## Surface proteins of a Mycobacterium marinum pecA/pecB/pecC triple mutant compared with a pecA mutant

PecA, PecB and PecC are secreted aspartic proteases of Mycobacterium marinum that carry PE secretion domains and act on the bacterial surface. Comparing a triple frameshift mutant lacking all three with a mutant lacking only PecA isolates what PecB and PecC contribute. Surface proteins were extracted with Genapol X-080 and measured by label-free mass spectrometry, with a search that also captured peptides produced by non-tryptic cleavage.

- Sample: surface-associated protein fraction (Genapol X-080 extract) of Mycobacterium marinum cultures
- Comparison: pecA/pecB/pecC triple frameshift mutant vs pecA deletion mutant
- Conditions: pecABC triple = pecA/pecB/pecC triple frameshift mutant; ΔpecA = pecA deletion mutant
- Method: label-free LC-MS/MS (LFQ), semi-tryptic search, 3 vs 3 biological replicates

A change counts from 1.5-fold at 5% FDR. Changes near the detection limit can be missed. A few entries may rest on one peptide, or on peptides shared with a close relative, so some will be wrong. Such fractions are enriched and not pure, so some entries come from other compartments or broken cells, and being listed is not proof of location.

Of 1469 proteins compared, 2 were higher and 12 lower in “pecABC triple” than in “ΔpecA”.

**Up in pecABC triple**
- MMAR_0445 Conserved transmembrane protein [B2HMX3]; 2.2x, 3/3 agree
- nuoM NADH dehydrogenase I (Chain M) NuoM (NADH-ubiquinone oxidoreductase chain M) [B2HGD6]; 1.7x, 3/3 agree

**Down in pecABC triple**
- MMAR_0926 PPE family protein [B2HRS1]; 7.8x, 3/3 agree
- MMAR_5331 PPE family protein [B2HLK3]; 7.3x, 3/3 agree
- MMAR_1402 PPE family protein [B2HFL6]; 7x, 3/3 agree
- MMAR_1639 PPE family protein [B2HHF7]; 5.6x, 3/3 agree
- MMAR_1130 PPE family protein [B2HD15]; 5.5x, 3/3 agree
- MMAR_3665 PPE family protein [B2HLA5]; 5.4x, 3/3 agree
- MMAR_1129 PPE family protein [B2HD13]; 5.1x, 3/3 agree
- MMAR_1469 PPE family protein [B2HGD4]; 4.7x, 3/3 agree
- MMAR_5047 PPE family protein [B2HIY8]; 4.3x, 3/3 agree
- MMAR_1139 PPE family protein [B2HD24]; 3.6x, 3/3 agree
- MMAR_0685 PPE family protein [B2HPW7]; 2.5x, 3/3 agree
- MMAR_2969 PE-PGRS family protein [B2HEY9]; 1.9x, 3/3 agree

Almost all the decreases are PPE proteins, among them MMAR_0926 (7.8x), MMAR_5331, MMAR_1402 and MMAR_1129, several of which carry repeat domains and are proposed PecC substrates. Protein signals include fragments made by the surface proteases, so a fall here may partly reflect lost cleavage rather than less protein. The two mutants are separately derived strains.